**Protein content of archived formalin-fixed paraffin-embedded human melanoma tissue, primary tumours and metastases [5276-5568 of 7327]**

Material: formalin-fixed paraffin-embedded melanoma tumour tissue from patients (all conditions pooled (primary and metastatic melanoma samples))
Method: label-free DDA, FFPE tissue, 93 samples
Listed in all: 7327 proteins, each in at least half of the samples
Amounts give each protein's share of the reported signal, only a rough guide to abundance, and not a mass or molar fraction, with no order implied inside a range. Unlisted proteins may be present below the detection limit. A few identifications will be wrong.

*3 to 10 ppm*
ACAN Aggrecan core protein
ACOT8 Acyl-coenzyme A thioesterase 8
ADARB1 Double-stranded RNA-specific editase 1
ALOX15 Polyunsaturated fatty acid lipoxygenase ALOX15
AMOT Angiomotin
ANGPTL2 Angiopoietin-related protein 2
ANK3 Ankyrin-3
ANKHD1 Ankyrin repeat and KH domain-containing protein 1
ANKRD28 Serine/threonine-protein phosphatase 6 regulatory ankyrin repeat subunit A
ANKRD54 Ankyrin repeat domain-containing protein 54
ARHGAP12 Rho GTPase-activating protein 12
ARHGAP35 Rho GTPase-activating protein 35
ARHGEF12 Rho guanine nucleotide exchange factor 12
ARID1B AT-rich interactive domain-containing protein 1B
ARIH2 E3 ubiquitin-protein ligase ARIH2
ARRB2 Beta-arrestin-2
ASCC1 Activating signal cointegrator 1 complex subunit 1
ASPA Aspartoacylase
ASRGL1 Isoaspartyl peptidase/L-asparaginase
ATG2A Autophagy-related protein 2 homolog A
ATG4B Cysteine protease ATG4B
ATG9A Autophagy-related protein 9A
ATP1A4 Sodium/potassium-transporting ATPase subunit alpha-4
ATP2B2 Plasma membrane calcium-transporting ATPase 2
ATP5MK ATP synthase F(0) complex subunit k, mitochondrial
ATP7A Copper-transporting ATPase 1
ATP9B Probable phospholipid-transporting ATPase IIB
AWAT2 Acyl-CoA wax alcohol acyltransferase 2
BAK1 Bcl-2 homologous antagonist/killer
BBOX1 Gamma-butyrobetaine dioxygenase
BCL2 Apoptosis regulator Bcl-2
BORCS6 BLOC-1-related complex subunit 6
BTBD1 BTB/POZ domain-containing protein 1
BUD23 18S rRNA (guanine-N(7))-methyltransferase
C1orf198 Uncharacterized protein C1orf198
CADM1 Cell adhesion molecule 1
CAMK4 Calcium/calmodulin-dependent protein kinase type IV
CASC3 Protein CASC3
CBS Cystathionine beta-synthase-like protein
CBX4 E3 SUMO-protein ligase CBX4
CD2 T-cell surface antigen CD2
CD33 Myeloid cell surface antigen CD33
CD37 Leukocyte antigen CD37
CD40 Tumor necrosis factor receptor superfamily member 5
CD48 CD48 antigen
CD82 CD82 antigen
CD8A T-cell surface glycoprotein CD8 alpha chain
CDC42EP4 Cdc42 effector protein 4
CDH19 Cadherin-19
CEPT1 Choline/ethanolaminephosphotransferase 1
CERS6 Ceramide synthase 6
CIAO2A Cytosolic iron-sulfur assembly component 2A
CIAO2B Cytosolic iron-sulfur assembly component 2B
CLN5 Bis(monoacylglycero)phosphate synthase CLN5
CLPTM1L Lipid scramblase CLPTM1L
CMTM3 CKLF-like MARVEL transmembrane domain-containing protein 3
COL22A1 Collagen alpha-1(XXII) chain
COX7B Cytochrome c oxidase subunit 7B, mitochondrial
CSNK1E Casein kinase I isoform epsilon
CTBS Di-N-acetylchitobiase
CUL7 Cullin-7
CUTC Copper homeostasis protein cutC homolog
CUX1 Protein CASP
CXCL14 C-X-C motif chemokine 14
CYLD Ubiquitin carboxyl-terminal hydrolase CYLD
CYTH4 Cytohesin-4
D2HGDH D-2-hydroxyglutarate dehydrogenase, mitochondrial
DAAM2 Disheveled-associated activator of morphogenesis 2
DAB2IP Disabled homolog 2-interacting protein
DAPL1 Death-associated protein-like 1
DCAF13 DDB1- and CUL4-associated factor 13
DDX59 Probable ATP-dependent RNA helicase DDX59
DENND4B DENN domain-containing protein 4B
DNAJC17 DnaJ homolog subfamily C member 17
DOCK5 Dedicator of cytokinesis protein 5
DPY19L1 Protein C-mannosyl-transferase DPY19L1
DUOX1 Dual oxidase 1
DUS3L tRNA-dihydrouridine(47) synthase [NAD(P)(+)]-like
DVL3 Segment polarity protein dishevelled homolog DVL-3
DYNLL2 Dynein light chain 2, cytoplasmic
DYNLT1 Dynein light chain Tctex-type 1
EMC6 ER membrane protein complex subunit 6
ENGASE Cytosolic endo-beta-N-acetylglucosaminidase
ERBB3 Receptor tyrosine-protein kinase erbB-3
FABP9 Fatty acid-binding protein 9
FAM210B Protein FAM210B, mitochondrial
FBXO2 F-box only protein 2
FCGR2C Low affinity immunoglobulin gamma Fc region receptor II-c
FCRLA Fc receptor-like A
FES Tyrosine-protein kinase Fes/Fps
FMN1 Formin-1
FNBP1L Formin-binding protein 1-like
GALNS N-acetylgalactosamine-6-sulfatase
GCHFR GTP cyclohydrolase 1 feedback regulatory protein
GET4 Golgi to ER traffic protein 4 homolog
GFAP Glial fibrillary acidic protein
GGA3 ADP-ribosylation factor-binding protein GGA3
GMEB1 Glucocorticoid modulatory element-binding protein 1
GNPNAT1 Glucosamine 6-phosphate N-acetyltransferase
GNPTAB N-acetylglucosamine-1-phosphotransferase subunits alpha/beta
GP1BB Platelet glycoprotein Ib beta chain
GPAT4 Glycerol-3-phosphate acyltransferase 4
GPLD1 Phosphatidylinositol-glycan-specific phospholipase D
GPR89B Golgi pH regulator B
GSTA2 Glutathione S-transferase A2
GSTM4 Glutathione S-transferase Mu 4
GTF2E2 Transcription initiation factor IIE subunit beta
GTF3C3 General transcription factor 3C polypeptide 3
GTPBP6 Putative GTP-binding protein 6
HAX1 HCLS1-associated protein X-1
HCCS Holocytochrome c-type synthase
HDAC3 Histone deacetylase 3
HEXIM1 Protein HEXIM1
HMGN2 Non-histone chromosomal protein HMG-17
HMGN3 High mobility group nucleosome-binding domain-containing protein 3
HOOK1 Protein Hook homolog 1
HSD11B1 11-beta-hydroxysteroid dehydrogenase 1
HYCC1 Hyccin
IFIH1 Interferon-induced helicase C domain-containing protein 1
IFITM3 Interferon-induced transmembrane protein 3
IFT25 Intraflagellar transport protein 25 homolog
IGHV7-4-1 Immunoglobulin heavy variable 7-4-1
IGKJ1 Immunoglobulin kappa joining 1
IGKV1-6 Immunoglobulin kappa variable 1-6
IGLV2-23 Immunoglobulin lambda variable 2-23
IGLV3-9 Immunoglobulin lambda variable 3-9
IKZF3 Zinc finger protein Aiolos
IMP4 U3 small nucleolar ribonucleoprotein protein IMP4
INPP5B Type II inositol 1,4,5-trisphosphate 5-phosphatase
INTS11 Integrator complex subunit 11
INTS4 Integrator complex subunit 4
ISCA2 Iron-sulfur cluster assembly 2 homolog, mitochondrial
JAM3 Junctional adhesion molecule C
KDM5C Lysine-specific demethylase 5C
KHNYN Protein KHNYN
KIF2C Kinesin-like protein KIF2C
KLK13 Kallikrein-13
KLK6 Kallikrein-6
KRT73 Keratin, type II cytoskeletal 73
KRTDAP Keratinocyte differentiation-associated protein
LARP1B La-related protein 1B
LDAH Lipid droplet-associated hydrolase
LDB3 LIM domain-binding protein 3
LLGL2 LLGL scribble cell polarity complex component 2
LOX Protein-lysine 6-oxidase
LOXL4 Lysyl oxidase homolog 4
LRATD2 Protein LRATD2
LRCH1 Leucine-rich repeat and calponin homology domain-containing protein 1
LRMDA Leucine-rich melanocyte differentiation-associated protein
LTV1 Protein LTV1 homolog
MAGEC1 Melanoma-associated antigen C1
MAT1A S-adenosylmethionine synthase isoform type-1
MBD1 Methyl-CpG-binding domain protein 1
METTL26 Methyltransferase-like 26
MFSD12 Major facilitator superfamily domain-containing protein 12
MGAM Maltase-glucoamylase
MGME1 Mitochondrial genome maintenance exonuclease 1
MIA Melanoma-derived growth regulatory protein
MIDEAS Mitotic deacetylase-associated SANT domain protein
MIEF1 Mitochondrial dynamics protein MIEF1
MLF2 Myeloid leukemia factor 2
MMAB Corrinoid adenosyltransferase MMAB
MMTAG2 Multiple myeloma tumor-associated protein 2
MPDU1 Mannose-P-dolichol utilization defect 1 protein
MPEG1 Macrophage-expressed gene 1 protein
MRPL50 Large ribosomal subunit protein mL50
MTHFR Methylenetetrahydrofolate reductase (NADPH)
MTHFSD Methenyltetrahydrofolate synthase domain-containing protein
MTMR1 Phosphatidylinositol-3-phosphate phosphatase MTMR1
MTMR12 Myotubularin-related protein 12
MTMR2 Phosphatidylinositol-3,5-bisphosphate 3-phosphatase MTMR2
MTMR6 Phosphatidylinositol-3,5-bisphosphate 3-phosphatase MTMR6
MTRES1 Mitochondrial transcription rescue factor 1
MZT2B Mitotic-spindle organizing protein 2B
NAA35 N-alpha-acetyltransferase 35, NatC auxiliary subunit
NCBP2 Nuclear cap-binding protein subunit 2
NDUFB8 NADH dehydrogenase [ubiquinone] 1 beta subcomplex subunit 8, mitochondrial
NEK8 Serine/threonine-protein kinase Nek8
NELFE Negative elongation factor E
NFIA Nuclear factor 1 A-type
NGDN Neuroguidin
NISCH Nischarin
NMNAT1 Nicotinamide/nicotinic acid mononucleotide adenylyltransferase 1
NOL9 Polynucleotide 5'-hydroxyl-kinase NOL9
NRCAM Neuronal cell adhesion molecule
NRF1 Nuclear respiratory factor 1
NSUN5 28S rRNA (cytosine-C(5))-methyltransferase
NT5DC2 5'-nucleotidase domain-containing protein 2
NTAN1 Protein N-terminal asparagine amidohydrolase
NUDT14 Uridine diphosphate glucose pyrophosphatase NUDT14
NXT2 NTF2-related export protein 2
ODR4 Protein odr-4 homolog
ORC2 Origin recognition complex subunit 2
OSBPL3 Oxysterol-binding protein-related protein 3
PALS1 Protein PALS1
PAXBP1 PAX3- and PAX7-binding protein 1
PEX14 Peroxisomal membrane protein PEX14
PEX19 Peroxisomal biogenesis factor 19
PHC2 Polyhomeotic-like protein 2
PHF2 Lysine-specific demethylase PHF2
PHF8 Histone lysine demethylase PHF8
PHKA1 Phosphorylase b kinase regulatory subunit alpha, skeletal muscle isoform
PLCL2 Inactive phospholipase C-like protein 2
PLSCR3 Phospholipid scramblase 3
PNMA5 Paraneoplastic antigen-like protein 5
PODNL1 Podocan-like protein 1
POLR3A DNA-directed RNA polymerase III subunit RPC1
POLR3C DNA-directed RNA polymerase III subunit RPC3
PPHLN1 Periphilin-1
PPP2R1B Serine/threonine-protein phosphatase 2A 65 kDa regulatory subunit A beta isoform
PPP3CB Serine/threonine-protein phosphatase 2B catalytic subunit beta isoform
PQBP1 Polyglutamine-binding protein 1
PRRX1 Paired mesoderm homeobox protein 1
PSD4 PH and SEC7 domain-containing protein 4
PTDSS1 Phosphatidylserine synthase 1
PTEN Phosphatidylinositol 3,4,5-trisphosphate 3-phosphatase and dual-specificity protein phosphatase PTEN
PTGR2 Prostaglandin reductase 2
RAB11FIP5 Rab11 family-interacting protein 5
RAB31 Ras-related protein Rab-31
RABIF Guanine nucleotide exchange factor MSS4
RALBP1 RalA-binding protein 1
RALGAPA1 Ral GTPase-activating protein subunit alpha-1
RARRES2 Retinoic acid receptor responder protein 2
RASA4B Ras GTPase-activating protein 4B
RBX1 E3 ubiquitin-protein ligase RBX1
RFX5 DNA-binding protein RFX5
RGS14 Regulator of G-protein signaling 14
RICTOR Rapamycin-insensitive companion of mTOR
RNASEL 2-5A-dependent ribonuclease
RNF14 E3 ubiquitin-protein ligase RNF14
RPA3 Replication protein A 14 kDa subunit
RPRD2 Regulation of nuclear pre-mRNA domain-containing protein 2
RTF2 Replication termination factor 2
RTN4IP1 NAD(P)H oxidoreductase RTN4IP1, mitochondrial
RUFY2 RUN and FYVE domain-containing protein 2
RUFY3 Protein RUFY3
SAAL1 Protein SAAL1
SCAF8 SR-related and CTD-associated factor 8
SDHC Succinate dehydrogenase cytochrome b560 subunit, mitochondrial
SDR16C5 Epidermal retinol dehydrogenase 2
SF3B5 Splicing factor 3B subunit 5
SH3BP4 SH3 domain-binding protein 4
SIT1 Signaling threshold-regulating transmembrane adapter 1
SKAP1 Src kinase-associated phosphoprotein 1
SLC25A19 Mitochondrial thiamine pyrophosphate carrier
SLC25A40 Mitochondrial glutathione transporter SLC25A40
SLC30A1 Proton-coupled zinc antiporter SLC30A1
SLC35F6 Solute carrier family 35 member F6
SLC39A14 Metal cation symporter ZIP14
SLC4A1AP Kanadaptin
SLPI Antileukoproteinase
SMARCA1 SWI/SNF-related matrix-associated actin-dependent regulator of chromatin subfamily A member 1
SMYD5 Protein-lysine N-trimethyltransferase SMYD5
SNX29 Sorting nexin-29
SPG7 Mitochondrial inner membrane m-AAA protease component paraplegin
SRFBP1 Serum response factor-binding protein 1
ST6GAL1 Beta-galactoside alpha-2,6-sialyltransferase 1
STBD1 Starch-binding domain-containing protein 1
TACC2 Transforming acidic coiled-coil-containing protein 2
TAF9 Transcription initiation factor TFIID subunit 9
TCAF1 TRPM8 channel-associated factor 1
TCL1A T-cell leukemia/lymphoma protein 1A
TECPR2 Tectonin beta-propeller repeat-containing protein 2
TGOLN2 Trans-Golgi network integral membrane protein 2
THEM4 Acyl-coenzyme A thioesterase THEM4
THSD4 Thrombospondin type-1 domain-containing protein 4
TKTL1 Transketolase-like protein 1
TMEM231 Transmembrane protein 231
TMEM263 Transmembrane protein 263
TMEM87A Transmembrane protein 87A
TNIP1 TNFAIP3-interacting protein 1
TNNI1 Troponin I, slow skeletal muscle
TOR3A Torsin-3A
TUFT1 Tuftelin
TXNDC9 Thioredoxin domain-containing protein 9
TXNIP Thioredoxin-interacting protein
UBE2E2 Ubiquitin-conjugating enzyme E2 E2
UBE2G1 Ubiquitin-conjugating enzyme E2 G1
UBL5 Ubiquitin-like protein 5
UBR3 E3 ubiquitin-protein ligase UBR3
UTP11 Probable U3 small nucleolar RNA-associated protein 11
UTP25 U3 small nucleolar RNA-associated protein 25 homolog
VAV3 Guanine nucleotide exchange factor VAV3
VEZF1 Vascular endothelial zinc finger 1
VKORC1L1 Vitamin K epoxide reductase complex subunit 1-like protein 1
VMP1 Vacuole membrane protein 1
WAPL Wings apart-like protein homolog
WASF1 Actin-binding protein WASF1
WSCD1 Sialate:O-sulfotransferase 1
YOD1 Ubiquitin thioesterase OTU1
ZFAND6 AN1-type zinc finger protein 6
ZFP91 E3 ubiquitin-protein ligase ZFP91
ZFYVE21 Zinc finger FYVE domain-containing protein 21